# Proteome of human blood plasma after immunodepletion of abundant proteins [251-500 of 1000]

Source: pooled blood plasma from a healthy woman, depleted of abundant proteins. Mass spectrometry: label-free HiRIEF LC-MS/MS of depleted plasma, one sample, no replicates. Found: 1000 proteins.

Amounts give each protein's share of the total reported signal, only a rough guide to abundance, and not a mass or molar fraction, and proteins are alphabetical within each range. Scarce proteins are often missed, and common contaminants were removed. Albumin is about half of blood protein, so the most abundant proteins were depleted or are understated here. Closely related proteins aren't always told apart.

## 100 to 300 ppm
- ACE – Angiotensin-converting enzyme
- BPGM – Bisphosphoglycerate mutase
- CALM2 – Calmodulin-2
- CBR1 – Carbonyl reductase [NADPH] 1
- CD248 – Endosialin
- CDH11 – Cadherin-11
- CES1 – Liver carboxylesterase 1
- CFD – Complement factor D
- CHAD – Chondroadherin
- CLTC – Clathrin heavy chain 1
- CNDP1 – carnosine dipeptidase 1 (metallopeptidase M20 family)
- COL3A1 – collagen, type III, alpha 1
- CPQ – Carboxypeptidase Q
- ENG – endoglin
- FAH – Fumarylacetoacetase
- FCGRT – IgG receptor FcRn large subunit p51
- FGL1 – Fibrinogen-like protein 1
- GOT1 – Aspartate aminotransferase, cytoplasmic
- HLA-C – HLA class I histocompatibility antigen, C alpha chain
- HSPG2 – Basement membrane-specific heparan sulfate proteoglycan core protein
- IGFBP5 – insulin-like growth factor binding protein 5
- IGHG2 – Immunoglobulin heavy constant gamma 2
- IL1R2 – interleukin 1 receptor, type II
- KIT – v-kit Hardy-Zuckerman 4 feline sarcoma viral oncogene homolog
- LPL – lipoprotein lipase
- MANBA – mannosidase, beta A, lysosomal
- MET – Hepatocyte growth factor receptor
- MSN – Moesin
- NCAM1 – neural cell adhesion molecule 1
- NENF – Neudesin
- NFASC – neurofascin
- OGN – Mimecan
- OIT3 – Oncoprotein-induced transcript 3 protein
- PCDH12 – Protocadherin-12
- PKHD1L1 – Fibrocystin-L
- PTPRC – Receptor-type tyrosine-protein phosphatase C
- RNASET2 – ribonuclease T2
- SELP – selectin P (granule membrane protein 140kDa, antigen CD62)
- SEMA3F – sema domain, immunoglobulin domain (Ig), short basic domain, secreted, (semaphorin) 3F
- SH3BGRL3 – SH3 domain binding glutamate-rich protein like 3
- SNED1 – Sushi, nidogen and EGF-like domain-containing protein 1
- SPARC – secreted protein, acidic, cysteine-rich (osteonectin)
- TALDO1 – transaldolase 1
- TSKU – Tsukushi
- YWHAZ – 14-3-3 protein zeta/delta

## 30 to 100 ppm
- ADAMTS8 – A disintegrin and metalloproteinase with thrombospondin motifs 8
- ADGRL2 – Adhesion G protein-coupled receptor L2
- AGRN – agrin
- AHCY – Adenosylhomocysteinase
- AHSG – Alpha-2-HS-glycoprotein
- AKAP12 – A-kinase anchor protein 12
- ALAD – Delta-aminolevulinic acid dehydratase
- ALDH1A1 – Aldehyde dehydrogenase 1A1
- ANGPTL2 – Angiopoietin-related protein 2
- ANXA5 – Annexin A5
- APLP1 – amyloid beta (A4) precursor-like protein 1
- APMAP – adipocyte plasma membrane associated protein
- APOC1 – apolipoprotein C-I
- APOF – Apolipoprotein F
- ATF6B – Cyclic AMP-dependent transcription factor ATF-6 beta
- BCHE – butyrylcholinesterase
- BMP1 – Bone morphogenetic protein 1
- BST1 – ADP-ribosyl cyclase/cyclic ADP-ribose hydrolase 2
- C1S – complement component 1, s subcomponent
- CA1 – carbonic anhydrase I
- CAMK2A – calcium/calmodulin-dependent protein kinase II alpha
- CAPN1 – Calpain-1 catalytic subunit
- CAST – calpastatin
- CBLN4 – Cerebellin-4
- CDH1 – Cadherin-1
- CDH13 – cadherin 13
- CDH17 – Cadherin-17
- CHGB – Secretogranin-1
- CHI3L1 – Chitinase-3-like protein 1
- CNTN3 – Contactin-3
- CNTN4 – Contactin-4
- COL12A1 – Collagen alpha-1(XII) chain
- COL6A1 – collagen, type VI, alpha 1
- CP – ceruloplasmin (ferroxidase)
- CPN2 – Carboxypeptidase N subunit 2
- CPVL – Probable serine carboxypeptidase CPVL
- CR2 – complement component (3d/Epstein Barr virus) receptor 2
- CSF1 – Macrophage colony-stimulating factor 1
- CSPG4 – Chondroitin sulfate proteoglycan 4
- CTSS – Cathepsin S
- DDR2 – Discoidin domain-containing receptor 2
- DKK3 – dickkopf WNT signaling pathway inhibitor 3
- DNASE1 – Deoxyribonuclease-1
- DSC2 – Desmocollin-2
- ECM2 – Extracellular matrix protein 2
- EFEMP1 – EGF-containing fibulin-like extracellular matrix protein 1
- EIF5A – eukaryotic translation initiation factor 5A
- EMILIN3 – EMILIN-3
- ENO1 – Alpha-enolase
- ENO2 – enolase 2 (gamma, neuronal)
- ENTPD5 – ectonucleoside triphosphate diphosphohydrolase 5
- ERAP1 – Endoplasmic reticulum aminopeptidase 1
- ESD – esterase D
- EXT2 – Exostosin-2
- EZR – Ezrin
- F8 – Coagulation factor VIII
- FABP4 – Fatty acid-binding protein, adipocyte
- FAT4 – FAT atypical cadherin 4
- FERMT3 – Fermitin family homolog 3
- FLNA – filamin A, alpha
- GALNT7 – N-acetylgalactosaminyltransferase 7
- GBA1 – Lysosomal acid glucosylceramidase
- GCLC – glutamate-cysteine ligase, catalytic subunit
- GDI1 – Rab GDP dissociation inhibitor alpha
- GGT5 – Glutathione hydrolase 5 proenzyme
- GOLM1 – Golgi membrane protein 1
- GPT – Alanine aminotransferase 1
- GSS – Glutathione synthetase
- GSTO1 – glutathione S-transferase omega 1
- HEPH – Hephaestin
- HEXB – hexosaminidase B (beta polypeptide)
- HMCN2 – Hemicentin-2
- HP – haptoglobin
- HPRT1 – Hypoxanthine-guanine phosphoribosyltransferase
- HSP90AA1 – Heat shock protein HSP 90-alpha
- HSPA13 – Heat shock 70 kDa protein 13
- HSPA4 – Heat shock 70 kDa protein 4
- HSPA8 – heat shock 70kDa protein 8
- IDH1 – Isocitrate dehydrogenase [NADP] cytoplasmic
- IGDCC4 – Immunoglobulin superfamily DCC subclass member 4
- IGKV2D-28 – immunoglobulin kappa variable 2D-28
- IL13RA1 – Interleukin-13 receptor subunit alpha-1
- IL6ST – interleukin 6 signal transducer
- ISLR – immunoglobulin superfamily containing leucine-rich repeat
- ITGA2 – Integrin alpha-2
- KLK6 – Kallikrein-6
- LAMA2 – Laminin subunit alpha-2
- LAMC1 – Laminin subunit gamma-1
- LEPR – Leptin receptor
- LGALS1 – Galectin-1
- LILRB5 – leukocyte immunoglobulin-like receptor, subfamily B (with TM and ITIM domains), member 5
- LIPG – Endothelial lipase
- LMAN2 – lectin, mannose-binding 2
- LPA – Apolipoprotein(a)
- LRP11 – Low-density lipoprotein receptor-related protein 11
- LSAMP – limbic system-associated membrane protein
- MDH1 – Malate dehydrogenase, cytoplasmic
- MEGF8 – Multiple epidermal growth factor-like domains protein 8
- MEGF9 – Multiple epidermal growth factor-like domains protein 9
- MERTK – MER proto-oncogene, tyrosine kinase
- MMRN1 – Multimerin-1
- MPO – Myeloperoxidase
- MYOC – Myocilin
- NAGLU – Alpha-N-acetylglucosaminidase
- NCAM2 – neural cell adhesion molecule 2
- NID1 – Nidogen-1
- NIF3L1 – NIF3-like protein 1
- NOMO1 – BOS complex subunit NOMO1
- NOTCH1 – notch 1
- NOTCH3 – Neurogenic locus notch homolog protein 3
- NOTCH4 – Neurogenic locus notch homolog protein 4
- NQO2 – Ribosyldihydronicotinamide dehydrogenase [quinone]
- NSFL1C – NSFL1 cofactor p47
- NTS – Neurotensin/neuromedin N
- NUCB1 – Nucleobindin-1
- ORM1 – Alpha-1-acid glycoprotein 1
- OSMR – Oncostatin-M-specific receptor subunit beta
- P4HB – prolyl 4-hydroxylase, beta polypeptide
- PAMR1 – peptidase domain containing associated with muscle regeneration 1
- PCDH1 – Protocadherin-1
- PCDH18 – Protocadherin-18
- PCDH9 – protocadherin 9
- PCSK9 – Proprotein convertase subtilisin/kexin type 9
- PEAR1 – Platelet endothelial aggregation receptor 1
- PECAM1 – Platelet endothelial cell adhesion molecule
- PGD – 6-phosphogluconate dehydrogenase, decarboxylating
- PGM1 – Phosphoglucomutase-1
- PLA2G15 – Lysosomal phospholipase A and acyltransferase
- PLEK – Pleckstrin
- PLIN3 – perilipin 3
- PLXNB2 – Plexin-B2
- PLXND1 – Plexin-D1
- POMGNT1 – Protein O-linked-mannose beta-1,2-N-acetylglucosaminyltransferase 1
- PPIA – Peptidyl-prolyl cis-trans isomerase A
- PRDX1 – Peroxiredoxin-1
- PSAP – Prosaposin
- PSMA1 – Proteasome subunit alpha type-1
- PSMA4 – proteasome (prosome, macropain) subunit, alpha type, 4
- PSMA7 – Proteasome subunit alpha type-7
- PTPRB – Receptor-type tyrosine-protein phosphatase beta
- PTPRD – Receptor-type tyrosine-protein phosphatase delta
- PTPRG – protein tyrosine phosphatase, receptor type, G
- PTPRK – Receptor-type tyrosine-protein phosphatase kappa
- PTPRZ1 – Receptor-type tyrosine-protein phosphatase zeta
- PYGL – Glycogen phosphorylase, liver form
- PZP – Pregnancy zone protein
- RAD23A – UV excision repair protein RAD23 homolog A
- ROBO1 – roundabout, axon guidance receptor, homolog 1 (Drosophila)
- SCARA5 – Scavenger receptor class A member 5
- SCG3 – Secretogranin-3
- SEMA3G – Semaphorin-3G
- SERPINA1 – Alpha-1-antitrypsin
- SERPINA4 – Kallistatin
- SERPINB1 – Leukocyte elastase inhibitor
- SERPINB6 – serpin peptidase inhibitor, clade B (ovalbumin), member 6
- SLC38A10 – Solute carrier family 38 member 10
- SPINK5 – Serine protease inhibitor Kazal-type 5
- SPINT1 – serine peptidase inhibitor, Kunitz type 1
- SSC5D – Soluble scavenger receptor cysteine-rich domain-containing protein SSC5D
- ST13 – suppression of tumorigenicity 13 (colon carcinoma) (Hsp70 interacting protein)
- ST3GAL6 – ST3 beta-galactoside alpha-2,3-sialyltransferase 6
- STAB1 – Stabilin-1
- STIP1 – Stress-induced-phosphoprotein 1
- SUSD2 – Sushi domain-containing protein 2
- SVEP1 – Sushi, von Willebrand factor type A, EGF and pentraxin domain-containing protein 1
- TBCA – tubulin folding cofactor A
- TCN2 – transcobalamin II
- TGFBR3 – Transforming growth factor beta receptor type 3
- TGOLN2 – Trans-Golgi network integral membrane protein 2
- THBS1 – Thrombospondin-1
- THBS4 – thrombospondin 4
- TIE1 – Tyrosine-protein kinase receptor Tie-1
- TKFC – Triokinase/FMN cyclase
- TLN1 – Talin-1
- TMEM132C – Transmembrane protein 132C
- TNN – Tenascin-N
- TPI1 – Triosephosphate isomerase
- TPM3 – Tropomyosin alpha-3 chain
- TRHDE – Thyrotropin-releasing hormone-degrading ectoenzyme
- UBA1 – Ubiquitin-like modifier-activating enzyme 1
- VCP – Transitional endoplasmic reticulum ATPase
- WARS1 – Tryptophan--tRNA ligase, cytoplasmic
- XPNPEP2 – Xaa-Pro aminopeptidase 2

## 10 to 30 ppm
- AGA – N(4)-(beta-N-acetylglucosaminyl)-L-asparaginase
- ALDOB – aldolase B, fructose-bisphosphate
- ATG7 – Ubiquitin-like modifier-activating enzyme ATG7
- CANT1 – Soluble calcium-activated nucleotidase 1
- CTSB – Cathepsin B
- DPP3 – Dipeptidyl peptidase 3
- EPHB4 – EPH receptor B4
- ERP44 – Endoplasmic reticulum resident protein 44
- FBP1 – Fructose-1,6-bisphosphatase 1
- FGL2 – Fibroleukin
- GRN – granulin
- GSTP1 – glutathione S-transferase pi 1
- HAGH – hydroxyacylglutathione hydrolase
- HPD – 4-hydroxyphenylpyruvate dioxygenase
- IL6R – interleukin 6 receptor
- ITGAV – Integrin alpha-V
- MARCKS – myristoylated alanine-rich protein kinase C substrate
- PAPLN – Papilin
- PSMA6 – Proteasome subunit alpha type-6
- PSME1 – Proteasome activator complex subunit 1
- PXDN – Peroxidasin homolog
- TYMP – thymidine phosphorylase